Title: Tc00.1047053507681.20 Succinate--CoA ligase [ADP-forming] subunit beta, mitochondrial, Trypanosoma cruzi

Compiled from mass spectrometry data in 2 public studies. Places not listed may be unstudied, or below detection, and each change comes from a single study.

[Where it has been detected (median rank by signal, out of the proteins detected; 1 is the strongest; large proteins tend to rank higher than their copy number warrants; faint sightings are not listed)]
• cultured cells; no. 36 of 1900 (1 study)
• epimastigotes; no. 76 of 7500 (1 study)
• cultured cells; no. 48 of 1900 (1 study)
• amastigotes; no. 94 of 4700 (1 study)
• trypomastigotes; no. 91 of 3400 (1 study)